# Mus musculus N-acetylmuramoyl-L-alanine amidase (Pglyrp2)

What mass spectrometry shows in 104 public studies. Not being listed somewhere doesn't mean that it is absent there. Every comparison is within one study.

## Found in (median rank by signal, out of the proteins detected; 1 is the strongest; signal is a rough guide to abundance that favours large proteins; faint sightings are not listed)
ascites [#140 of 1500 (2 studies, 84 to 200)]
blood plasma [#100 of 440 (19 studies, middle half 96 to 130)]
afferent mesenteric lymph [#100 of 330 (1 study)]
efferent mesenteric lymph [#110 of 350 (1 study)]
blood serum [#120 of 350 (7 studies, 67 to 130)]
blood plasma (Mus musculus with Candida albicans) [#140 of 450 (1 study)]
synovial fluid [#330 of 2000 (1 study)]
cerebrospinal fluid [#380 of 1800 (5 studies, 280 to 470)]
urine [#640 of 2000 (1 study)]
bloodstream-form parasites (Trypanosoma brucei brucei with Mus musculus) [#1200 of 5300 (1 study)]
bronchoalveolar lavage fluid [#760 of 1900 (2 studies, 330 to 1200)]
subcutaneous adipose tissue [#1500 of 6200 (2 studies, 730 to 2300)]
visceral adipose tissue [#1700 of 6300 (2 studies, 1100 to 2300)]
liver sinusoidal endothelial cells [#1900 of 6500 (1 study)]
saliva [#1400 of 2700 (1 study)]
subcutaneous white adipose tissue [#2100 of 6100 (3 studies, 2000 to 2100)]
epididymal white adipose tissue [#2700 of 6700 (2 studies, 2400 to 3100)]
gonadal adipose tissue [#2700 of 6400 (1 study)]
right atrium [#2500 of 5500 (1 study)]
adipose tissue [#2800 of 6500 (1 study)]
brown adipose tissue [#2800 of 6000 (3 studies, 2600 to 2900)]
left atrium [#2700 of 5500 (1 study)]
neuroblastoma tumor [#3600 of 8200 (2 studies, 3000 to 4200)]
right ventricle [#2900 of 5100 (1 study)]
lung [#3800 of 7900 (5 studies, 1100 to 6400)]
left ventricle [#3100 of 4900 (3 studies, 3000 to 3400)]
heart [#3000 of 4600 (4 studies, 1400 to 4200)]
sciatic nerve [#4200 of 7000 (3 studies, 4200 to 4400)]
liver [#4100 of 6800 (22 studies, middle half 3500 to 4600)]
kidney [#4200 of 7000 (2 studies, 3500 to 4900)]
CD8+ T cells [#4400 of 7000 (2 studies, 4000 to 4800)]
testis [#5200 of 9600 (2 studies, 4900 to 5500)]
colon [#4700 of 7500 (1 study)]
thoracic aorta [#4900 of 7900 (1 study)]
thymus [#5300 of 7900 (2 studies)]

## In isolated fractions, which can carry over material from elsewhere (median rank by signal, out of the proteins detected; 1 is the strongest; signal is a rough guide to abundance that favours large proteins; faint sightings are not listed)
blood serum, glycoprotein enrichment [#77 of 600 (1 study)]
blood serum, depleted of abundant proteins [#100 of 740 (3 studies, 100 to 200)]
blood serum, HDL [#110 of 610 (1 study)]
primary hepatocytes, culture medium [#360 of 2900 (1 study)]

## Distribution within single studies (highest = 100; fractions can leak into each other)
subcutaneous white adipose tissue 100, gonadal adipose tissue 59, heart 43, liver 31, down to bone marrow 24

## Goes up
small-protein-enriched blood plasma of male C57BL/6J mice | cold (5 °C) vs thermoneutral (30 °C), 3 weeks | 1.5-fold (n=8)
left ventricle of male C57BL/6J mice | old (20 months) vs young (3 months) | 1.5-fold (n=5)
mitochondria isolated from liver of adult C3H/HeJ mice | DEN-induced tumor vs saline-treated liver | 6.4-fold (n=8)
mitochondria isolated from liver of adult C3H/HeJ mice | DEN-induced tumor vs nontumor tissue of DEN-treated mice | 3.5-fold (n=9)
liver of male C57BL/6 mice | NPLC0393 vs no NPLC0393, both with CCl4 | 1.4-fold (n=3)
liver of mice | advanced NASH (fibrotic) vs normal | 1.6-fold (n=8)
pancreas of mice | cerulein-induced acute pancreatitis vs sham | 2.5-fold (n=6)
tears of adult female mice | corneal abrasion (18 h) vs basal, in Pax6+/- mutant mice | quantified only in Female mutant abraded (n=5)

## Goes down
blood plasma of TCRα-deficient mice | Candida albicans infection vs naive, in TCRα-deficient mice | 1.6-fold (n=6)
blood plasma of 8-week-old TCRα-knockout mice | yeast infection (72 h) vs naive, in TCRα-knockout mice | 1.6-fold (n=6)
serum of adult male DBA/2 mice | malaria-associated ARDS at 7 days post-infection vs uninfected control | 2-fold (n=4)
DTT/ACN-treated serum of adult male DBA/2 mice | malaria-associated ARDS at 9 days post-infection vs uninfected control | 6.5-fold (n=4)
blood serum of adult male C57BL/6JCrl mice | adenine-induced chronic kidney disease vs control diet, both vehicle-treated | 1.7-fold (n=5)
in vitro activated cytotoxic T lymphocytes from mouse, maintained in IL-2 | Usp30 knockout vs wild type, IL-2 maintained | 2.7-fold (n=4)
heart tissue of mice | heterozygous Chchd10 mutant knock-in vs wild type | 1.7-fold (n=4)
livers of adult female mice after 24 h fasting | hepatocyte Tsc1 knockout with RagA GTP vs wild type | 1.4-fold (n=4)
primary hepatocytes isolated from liver of adult male C57BL/6NTac mice and 2D-cultured vs liver of adult male C57BL/6NTac mice | 24 h 2D culture of primary hepatocytes vs whole liver | quantified only in Liver (n=8)
24 h urine collections from adult LRP2(fl/fl);apoE-Cre mice | proximal tubule megalin deletion vs Cre-negative control, before cardiac arrest and CPR | 3.5-fold (n=2)

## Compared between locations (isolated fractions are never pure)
Mus musculus nuclear extract | lung vs liver, ZT7 | 4.7-fold higher (n=3)